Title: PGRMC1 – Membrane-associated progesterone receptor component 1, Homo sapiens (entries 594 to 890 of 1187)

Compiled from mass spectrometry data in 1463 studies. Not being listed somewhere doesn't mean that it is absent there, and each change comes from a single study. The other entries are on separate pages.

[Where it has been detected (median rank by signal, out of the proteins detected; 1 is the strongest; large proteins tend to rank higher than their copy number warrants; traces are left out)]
  NCI-H1650 cells [rank 1100 of 3300 (1 study)]
  retinal pigment epithelium [rank 1700 of 7100 (1 study)]
  PL-21 cells [rank 1500 of 5700 (1 study)]
  SK-MEL-147 cells [rank 1800 of 8000 (1 study)]
  pancreatic tumor [rank 1400 of 5100 (4 studies, 660 to 2500)]
  iPSC-derived endothelial cells [rank 1600 of 6700 (1 study)]
  RERF-LC-KJ cells [rank 1100 of 3300 (1 study)]
  Hs 578T cells [rank 1500 of 5800 (1 study)]
  EGI-1 cells [rank 1500 of 5800 (1 study)]
  MV4-11 cells [rank 1600 of 6300 (6 studies, 1200 to 2400)]
  T cells [rank 1200 of 3300 (4 studies, 1000 to 1400)]
  iPSC-derived cardioids [rank 1400 of 4600 (1 study)]
  SET-2 cells [rank 1600 of 5900 (1 study)]
  left atrial appendage [rank 960 of 2200 (1 study)]
  MDA-MB-231-LM2 cells [rank 1500 of 5600 (1 study)]
  SW1710 cells [rank 1000 of 2500 (1 study)]
  coronary artery endothelial cells [rank 1300 of 3900 (4 studies, 930 to 1600)]
  colon organoids [rank 1200 of 3300 (3 studies, 530 to 1200)]
  exocrine pancreas parenchyma [rank 1000 of 2500 (1 study)]
  LOUCY cells [rank 1300 of 3600 (1 study)]
  liver microtissues [rank 760 of 1300 (1 study)]
  LNCaP-abl cells [rank 910 of 1900 (1 study)]
  thyroid [rank 950 of 2100 (2 studies, 620 to 1300)]
  bronchial epithelial cells [rank 1300 of 3700 (3 studies, 1200 to 1600)]
  NB4 cells [rank 1500 of 4900 (2 studies)]
  MM6 cells [rank 1600 of 5900 (1 study)]
  Hs 766T cells [rank 1100 of 2700 (1 study)]
  Mono-Mac-6 cells [rank 1600 of 6000 (1 study)]
  placenta barrier model [rank 1800 of 7000 (1 study)]
  1BR3-hTERT cells [rank 1800 of 7400 (1 study)]
  A549 cells (Homo sapiens with Severe acute respiratory syndrome coronavirus 2) [rank 1400 of 4100 (4 studies, 420 to 2500)]
  cerebrospinal fluid [rank 700 of 1100 (9 studies, middle half 470 to 730)]
  mammary gland [rank 660 of 950 (1 study)]
  HCCLM3 cells [rank 1600 of 5800 (1 study)]
  MM.1S cells [rank 1600 of 5900 (7 studies, 950 to 4300)]
  meibomian gland carcinoma cells [rank 1300 of 3800 (1 study)]
  dermal lymphatic endothelial cells [rank 1500 of 4600 (1 study)]
  HPB-ALL cells [rank 1200 of 3200 (1 study)]
  MRC-5 cells [rank 1300 of 3500 (3 studies, 600 to 3800)]
  uterine fluid [rank 1100 of 2400 (1 study)]
  HFF cells infected with parasites (Toxoplasma gondii with Homo sapiens) [rank 1400 of 4000 (1 study)]
  bone marrow stromal stem cells [rank 1300 of 3700 (1 study)]
  ACH-3P cells [rank 1100 of 2600 (1 study)]
  PEER cells [rank 1300 of 3400 (1 study)]
  heart [rank 1400 of 4200 (3 studies, 1100 to 2400)]
  mitral valve [rank 1200 of 3000 (1 study)]
  SUP-T1 cells [rank 1200 of 2700 (2 studies, 1100 to 1200)]
  C1R cells [rank 1100 of 2200 (1 study)]
  CFPAC-1 cells [rank 1000 of 2200 (2 studies, 1000 to 1100)]
  UM-UC-3 cells [rank 1600 of 5200 (1 study)]
  K029A cells [rank 1800 of 6600 (1 study)]
  SIG-M5 cells [rank 1700 of 5800 (1 study)]
  THP-1 macrophages [rank 1600 of 4800 (8 studies, middle half 750 to 1900)]
  WI-38 cells [rank 1100 of 2500 (1 study)]
  ACHN cells [rank 1300 of 3400 (1 study)]
  fibroblasts (Homo sapiens with human cytomegalovirus) [rank 1900 of 6600 (1 study)]
  OKF6/TERT1 cells [rank 1500 of 4100 (1 study)]
  MDA-MB-435 cells [rank 1000 of 2000 (1 study)]
  A375 cells [rank 1800 of 5900 (14 studies, middle half 1200 to 2200)]
  SD-1 cells [rank 1700 of 5700 (1 study)]
  1411H cells [rank 1100 of 2100 (1 study)]
  THP-1 cells (Homo sapiens with Semliki Forest virus) [rank 1600 of 4900 (1 study)]
  CCRF-CEM cells [rank 1400 of 3600 (1 study)]
  sonicate fluid [rank 1200 of 2700 (1 study)]
  HFFF2 cells [rank 1900 of 6700 (1 study)]
  left atrium [rank 1700 of 5300 (1 study)]
  MelJuSo cells [rank 1700 of 5000 (2 studies, 910 to 2400)]
  heart left ventricle [rank 1900 of 6800 (2 studies, 1500 to 2400)]
  A375R cells [rank 1800 of 5600 (1 study)]
  Kasumi-1 cells [rank 1700 of 5200 (2 studies, 1200 to 2200)]
  medulla oblongata [rank 1300 of 2900 (1 study)]
  ascending colon [rank 1100 of 2300 (1 study)]
  LNCaP AI cells [rank 1900 of 6700 (1 study)]
  lymphoma cell lines [rank 2300 of 9100 (1 study)]
  blastocyst [rank 1800 of 5800 (1 study)]
  HCA2 fibroblasts [rank 1100 of 2000 (1 study)]
  sputum [rank 1100 of 2000 (1 study)]
  pancreatic stroma [rank 1100 of 2000 (1 study)]
  P12-ICHIKAWA cells [rank 1400 of 3300 (1 study)]
  UT-7 cells [rank 1800 of 5900 (1 study)]
  iPSC-derived macrophages [rank 1600 of 4500 (4 studies, 820 to 1800)]
  organotypic epidermis [rank 2000 of 6700 (1 study)]
  RPE1 cells [rank 1500 of 3800 (4 studies, 1100 to 2000)]
  tumor pericytes [rank 1800 of 5600 (1 study)]
  adipose tissue mast cells [rank 1300 of 3000 (1 study)]
  Capan-2 cells [rank 1200 of 2400 (3 studies, 610 to 1400)]
  OE33 cells [rank 1700 of 4600 (2 studies, 1400 to 2000)]
  skin mast cells [rank 1300 of 2900 (1 study)]
  HFE cells [rank 1000 of 1700 (1 study)]
  neuroblastoma cells [rank 980 of 1600 (3 studies, 320 to 1900)]
  tumor-associated macrophages [rank 1700 of 4700 (2 studies, 1600 to 1800)]
  NUGC cells [rank 1200 of 2200 (1 study)]
  Caki-1 cells [rank 1300 of 2800 (2 studies, 1100 to 1500)]
  786-O cells [rank 1100 of 1900 (2 studies, 800 to 1400)]
  skeletal muscle [rank 1400 of 3200 (5 studies, 1200 to 3500)]
  anus [rank 1300 of 2600 (1 study)]
  Ramos cells [rank 1700 of 4500 (5 studies, 1000 to 2200)]
  VCaP cells [rank 2000 of 6300 (2 studies, 1500 to 2500)]
  KARPAS-45 cells [rank 1500 of 3400 (1 study)]
  endothelial cells [rank 1300 of 2700 (2 studies, 360 to 2300)]
  MUTZ-3 cells [rank 1600 of 4200 (1 study)]
  AML cells [rank 2000 of 6000 (3 studies, 660 to 2700)]
  urothelial tumor cells [rank 1600 of 3700 (1 study)]
  right atrium [rank 1900 of 5200 (2 studies, 1500 to 2200)]
  low-density neutrophils [rank 1500 of 3200 (1 study)]
  RD cells (Homo sapiens with Enterovirus A71) [rank 1300 of 2600 (1 study)]
  HFFF2 cells (Homo sapiens with Human betaherpesvirus 5) [rank 2100 of 6800 (1 study)]
  SK-MEL-239 cells [rank 1800 of 4700 (1 study)]
  RPTEC/TERT1 cells [rank 1500 of 3300 (2 studies, 1200 to 1800)]
  PL45 cells [rank 1300 of 2500 (1 study)]
  skeletal muscle myotubes [rank 1500 of 3400 (2 studies, 820 to 2300)]
  UPMD2 cells [rank 1500 of 3200 (1 study)]
  RPMI 8226 cells [rank 1800 of 4900 (1 study)]
  interventricular septum [rank 2000 of 5400 (1 study)]
  ovarian clear cell carcinoma cells [rank 2100 of 6100 (1 study)]
  NLF cells [rank 1600 of 3600 (1 study)]
  ME-1 cells [rank 2000 of 5800 (1 study)]
  HBEC3-KT cells [rank 1800 of 4600 (1 study)]
  HFFF-TERT fibroblasts [rank 2300 of 6900 (2 studies, 2100 to 2400)]
  SUIT-2 cells [rank 1400 of 2500 (1 study)]
  myocardium [rank 1500 of 2800 (1 study)]
  circulating osteoprogenitor cells [rank 1500 of 2900 (1 study)]
  JeKo-1 cells [rank 2000 of 5500 (1 study)]
  blood neutrophils [rank 1700 of 4000 (7 studies, 1400 to 2400)]
  mesenchymal stem cells [rank 1900 of 4800 (4 studies, 300 to 3600)]
  EOL-1 cells [rank 2100 of 5900 (1 study)]
  SW48 cells [rank 1600 of 3400 (1 study)]
  urine [rank 1300 of 2100 (2 studies, 1200 to 1400)]
  NBL-S cells [rank 1800 of 3900 (1 study)]
  3D bone model [rank 1600 of 3300 (1 study)]
  HPAC cells [rank 1800 of 4300 (2 studies, 1500 to 2200)]
  NB1 cells [rank 2600 of 8300 (2 studies, 980 to 4200)]
  embryoid bodies [rank 2400 of 7200 (1 study)]
  OCI-AML5 cells [rank 2200 of 5900 (1 study)]
  internal thoracic artery endothelial cells [rank 1600 of 3000 (1 study)]
  U1 cells (Homo sapiens with Human immunodeficiency virus 1) [rank 2300 of 6400 (1 study)]
  HFFF-TERT fibroblasts (Homo sapiens with Vaccinia virus) [rank 2400 of 6900 (2 studies, 2300 to 2500)]
  KM12SM cells [rank 2300 of 6700 (1 study)]
  CD4+CCR6+ T cells [rank 2000 of 5000 (1 study)]
  Burkitt lymphoma tumor [rank 2000 of 4900 (1 study)]
  A431/CCKBR cells [rank 1700 of 3500 (1 study)]
  CD34+ bone marrow cells [rank 1900 of 4100 (1 study)]
  monocytes [rank 1700 of 3400 (2 studies, 1700 to 1800)]
  cervical squamous cell carcinoma cells [rank 2300 of 6300 (1 study)]
  MOLT-16 cells [rank 1700 of 3400 (1 study)]
  BT40 cells [rank 2000 of 4600 (1 study)]
  GSC456 glioblastoma stem cells [rank 2500 of 7000 (1 study)]
  SNU-423 cells [rank 2400 of 6600 (1 study)]
  mesangial cells [rank 2500 of 6800 (1 study)]
  soleus muscle [rank 2100 of 4700 (2 studies, 1800 to 2300)]
  C-28/I2 cells [rank 1900 of 3800 (1 study)]
  luminal progenitor cells [rank 2300 of 5800 (1 study)]
  HLE-B3 cells [rank 2100 of 4600 (1 study)]
  cartilage chondrocytes [rank 1700 of 3100 (1 study)]
  HaCaT cells (Homo sapiens with Human alphaherpesvirus 1) [rank 2300 of 5800 (1 study)]
  peripheral blood leukemia cells [rank 2300 of 5600 (3 studies, 2100 to 2400)]
  QH cells [rank 1900 of 3500 (1 study)]
  MOLT-4 cells [rank 2300 of 5600 (2 studies, 1900 to 2800)]
  OCI-AML3 cells [rank 2100 of 4300 (3 studies, 1800 to 2600)]
  thymus [rank 1700 of 3100 (1 study)]
  H1792 cells [rank 1700 of 2900 (1 study)]
  OCI-AML2 cells [rank 2300 of 5200 (2 studies, 2000 to 2600)]
  HFFF-TERT fibroblasts (Homo sapiens with human cytomegalovirus) [rank 2400 of 5800 (1 study)]
  synovial membrane [rank 2700 of 7000 (1 study)]
  SeAx cells [rank 1900 of 3500 (1 study)]
  HFFF-TERT fibroblasts (Homo sapiens with Human betaherpesvirus 5) [rank 2700 of 7000 (2 studies, 2200 to 3100)]
  activated CD4+ T cells [rank 1900 of 3400 (1 study)]
  WM-266-4 cells [rank 1600 of 2500 (1 study)]
  hTERT RPE-1 cells [rank 2700 of 7100 (3 studies, 2000 to 2900)]
  peripheral blood AML blasts [rank 2400 of 5500 (1 study)]
  osteosarcoma cells [rank 2700 of 7100 (1 study)]
  CHME3 cells [rank 2000 of 3800 (1 study)]
  BEAS-2B cells [rank 2400 of 5200 (2 studies, 1300 to 3400)]
  AML blasts [rank 2300 of 5000 (1 study)]
  naive pluripotent stem cells [rank 2100 of 4300 (1 study)]
  bone marrow plasma cells [rank 2300 of 4900 (2 studies, 2000 to 2600)]
  HSB-2 cells [rank 1900 of 3300 (1 study)]
  epithelial cells [rank 1800 of 2900 (1 study)]
  ReN-derived astrocytes [rank 1600 of 2300 (1 study)]
  SNU-C5 cells (Homo sapiens with Escherichia coli) [rank 3200 of 9100 (1 study)]
  ALL-SIL cells [rank 1900 of 3300 (1 study)]
  NCI-H838 cells [rank 1900 of 3100 (1 study)]
  skin-derived mast cells [rank 2100 of 4100 (1 study)]
  fibroblasts (Homo sapiens with Human betaherpesvirus 5) [rank 2800 of 6900 (1 study)]
  THP-1 cells (Homo sapiens with Mycobacterium marinum) [rank 1900 of 3100 (1 study)]
  induced regulatory T cells [rank 2000 of 3500 (1 study)]
  urothelial tumoroids [rank 2100 of 3800 (1 study)]
  TEX cells [rank 2800 of 6800 (1 study)]
  Hep3B2.1-7 cells [rank 2800 of 6600 (1 study)]
  ECRF24 cells [rank 2000 of 3300 (1 study)]
  prostate tumor orthograft (Homo sapiens with Mus musculus) [rank 1800 of 2700 (1 study)]
  SW480 and SW620 cells [rank 2100 of 3700 (1 study)]
  JJN-3 cells [rank 3200 of 8400 (1 study)]
  NCI-H929 cells [rank 3300 of 8500 (1 study)]
  SNU-C5 cells [rank 3200 of 8000 (1 study)]
  trophectoderm-like cells [rank 3300 of 8600 (1 study)]
  peripheral blood leukocytes [rank 2300 of 4100 (1 study)]
  nasal mucosa [rank 2300 of 4000 (1 study)]
  lymphoblastoid cells [rank 2200 of 3600 (2 studies, 1900 to 2500)]
  UPMM3 cells [rank 2000 of 3200 (1 study)]
  peripheral blood mononuclear cells [rank 2900 of 6300 (3 studies, 1200 to 3100)]
  NCI-H292 cells [rank 2900 of 6000 (1 study)]
  SCC13 cells [rank 2500 of 4400 (1 study)]
  1321N1 cells [rank 4000 of 11000 (1 study)]
  neutrophils [rank 2200 of 3200 (3 studies, 1000 to 2500)]
  HMEC-1 cells [rank 2200 of 3300 (1 study)]
  NCI-H1568 cells [rank 3300 of 7200 (1 study)]
  fibroblasts (Homo sapiens with Murine respirovirus) [rank 3400 of 7300 (1 study)]
  H9 embryonic stem cells [rank 2700 of 4600 (1 study)]
  THP-1 macrophages (Homo sapiens with Vaccinia virus) [rank 3400 of 7200 (1 study)]
  A549 cells (Homo sapiens with Simian adenovirus Y25 with Severe acute respiratory syndrome coronavirus 2) [rank 3300 of 6400 (1 study)]
  KBM-7 cells [rank 3600 of 7500 (1 study)]
  LM2 cells [rank 3600 of 7400 (1 study)]
  naive T cells [rank 3100 of 5400 (1 study)]
  MCF7 and T47D cells [rank 3600 of 7400 (1 study)]
  pleura [rank 3200 of 5500 (1 study)]
  NALM-6 cells [rank 3900 of 8100 (1 study)]
  urothelial cells [rank 3800 of 7500 (1 study)]
  urothelial cells (Homo sapiens with BK polyomavirus) [rank 3800 of 7500 (1 study)]
  osteoblasts [rank 3800 of 7100 (1 study)]
  bladder cancer cell lines [rank 3100 of 4900 (1 study)]
  memory T cells [rank 3500 of 5500 (1 study)]
  MEL202 R625G-DEG cells [rank 4200 of 7900 (1 study)]
  RC-K8 cells [rank 4200 of 7800 (1 study)]
  MRC-5 cells (Homo sapiens with Simian adenovirus Y25 with Severe acute respiratory syndrome coronavirus 2) [rank 3800 of 5900 (1 study)]
  renal proximal tubular epithelial cells (Homo sapiens with BK polyomavirus) [rank 4300 of 7500 (1 study)]
  renal proximal tubular epithelial cells [rank 4300 of 7500 (1 study)]
  giant cell tumor of bone cells [rank 4200 of 7000 (1 study)]
  OCI-Ly1 cells [rank 4500 of 7900 (1 study)]
  KM12L4a cells [rank 3800 of 5600 (1 study)]
  TIG-3 cells [rank 4200 of 6700 (1 study)]
  differentiated neural progenitor cells [rank 4100 of 5900 (1 study)]
  CD34+ hematopoietic stem/progenitor cells [rank 4500 of 7000 (1 study)]

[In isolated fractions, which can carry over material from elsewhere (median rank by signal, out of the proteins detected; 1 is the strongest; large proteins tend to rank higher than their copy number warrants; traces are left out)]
  SHEP21N cells, membranes [rank 34 of 3200 (1 study)]
  HAP1 cells, mitochondria [rank 33 of 2700 (1 study)]
  induced pluripotent stem cells, mitochondria-enriched membranes [rank 51 of 3300 (1 study)]
  fibroblasts, mitochondria-enriched membranes [rank 55 of 3100 (1 study)]
  NCCIT cells, membranes [rank 61 of 3400 (1 study)]
  K562 cells, mitochondria insoluble fraction [rank 65 of 2700 (1 study)]
  ARPE-19 cells, late endosomes [rank 63 of 2400 (1 study)]
  U2OS cells, mitochondria-enriched membranes [rank 83 of 3900 (1 study)]
  liver, microsomes [rank 94 of 3800 (1 study)]
  U2OS cells, mitochondrial membranes [rank 99 of 3600 (1 study)]
  A549 cells, early endosomes (Homo sapiens with Influenza A virus) [rank 150 of 7400 (1 study)]
  fetal cortex cerebroids, insoluble extracellular matrix fraction [rank 92 of 2500 (1 study)]
  NCI-H358 cells in decellularized lung scaffold, extracellular matrix extract (Homo sapiens with Rattus norvegicus) [rank 100 of 3000 (1 study)]
  NCI-H358 tumoroids, extracellular matrix extract [rank 110 of 2500 (1 study)]
  HEK293 cells, nucleoplasm [rank 140 of 4000 (1 study)]
  foreskin fibroblasts, cytoplasm [rank 170 of 5900 (1 study)]
  HEK293T cells, SEC61b-positive ER membrane vesicles [rank 95 of 1700 (1 study)]
  HEK293 cells, mitochondria [rank 130 of 3100 (6 studies, 49 to 420)]
  P493-6 cells, membranes [rank 120 of 2700 (1 study)]
  glioblastoma cells, mitochondria-associated membranes [rank 200 of 7500 (1 study)]
  Caco-2 cells, membranes [rank 120 of 2600 (1 study)]
  NB-EBC1 cells, plasma membrane [rank 170 of 5000 (1 study)]
  A549 cells, late endosomes (Homo sapiens with Influenza A virus) [rank 210 of 7200 (1 study)]
  HEK293T cells, mitochondria [rank 130 of 2800 (3 studies, 70 to 360)]
  HEK293T cells, REEP5-positive ER membrane vesicles [rank 150 of 3700 (1 study)]
  SK-N-AS cells, plasma membrane [rank 170 of 4400 (1 study)]
  SK-BR-3 cells, membranes [rank 130 of 2500 (1 study)]
  N/TERT keratinocytes, cell surface [rank 140 of 2800 (1 study)]
  retina, RIPA buffer extract [rank 200 of 4600 (1 study)]
  SUM159PT cells, lipid droplets [rank 74 of 620 (1 study)]
  cerebral cortex, synaptosomes [rank 88 of 840 (1 study)]
  brain white matter, myelin [rank 220 of 4600 (1 study)]
  lung adenocarcinoma cell lines, membranes [rank 160 of 2200 (1 study)]
  HEK293T cells, lysosomes [rank 180 of 2700 (1 study)]
  substantia nigra, neuromelanin granules [rank 140 of 1800 (1 study)]
  H69AR cells, membranes [rank 100 of 830 (1 study)]
  cerebrospinal fluid, extracellular vesicles [rank 79 of 470 (1 study)]
  K562 cells, mitochondria soluble fraction [rank 170 of 2200 (1 study)]
  virions (Human betaherpesvirus 5 with Homo sapiens) [rank 200 of 2800 (1 study)]
  adipocytes, mitochondria [rank 170 of 2000 (1 study)]
  HEK293F cells, microsomes [rank 230 of 3500 (1 study)]
  THP-1 macrophages, lipid droplets [rank 160 of 1600 (1 study)]
  ARPE-19 cells, early endosomes [rank 210 of 2600 (1 study)]
  dermal fibroblasts, extracellular matrix [rank 150 of 1400 (1 study)]
  SH-SY5Y cells, plasma membrane [rank 290 of 4600 (1 study)]
  IMR-5 cells, plasma membrane [rank 290 of 4500 (1 study)]
  NGP cells, plasma membrane [rank 320 of 5500 (1 study)]
  trophectoderm stem cells, nanovesicles [rank 200 of 2100 (1 study)]
  MDA-MB-231 cells, membranes [rank 300 of 4300 (1 study)]
  cerebral cortex, microvessels [rank 360 of 6100 (1 study)]
  hippocampus, RIPA buffer extract [rank 300 of 4200 (1 study)]
  HEK293 cells, exported nanoparticle-condensate complexes [rank 240 of 2500 (1 study)]
  neuroblastoma xenograft, plasma membrane [rank 310 of 4300 (1 study)]
  adipocytes, extracellular vesicles [rank 150 of 920 (1 study)]
  HCT116 cells, mitochondria [rank 260 of 2700 (1 study)]
  MRC-5 cells, extracellular vesicles [rank 140 of 830 (1 study)]
  endometrial tumor, extracellular vesicles [rank 150 of 900 (1 study)]
  SK-N-BE(2)-C cells, plasma membrane [rank 360 of 4900 (1 study)]
  colorectal cancer organoids, culture medium [rank 310 of 3700 (1 study)]
  iPSC-derived motor neurons, synaptosomes [rank 300 of 3300 (1 study)]
  lung, extracellular vesicles [rank 220 of 1800 (1 study)]
  rhabdomyosarcoma cells, membranes [rank 350 of 4500 (1 study)]
  16HBE14o- cells, microvesicles [rank 330 of 3800 (1 study)]
  fetal cortex cerebroids, soluble ECM fraction [rank 280 of 2800 (1 study)]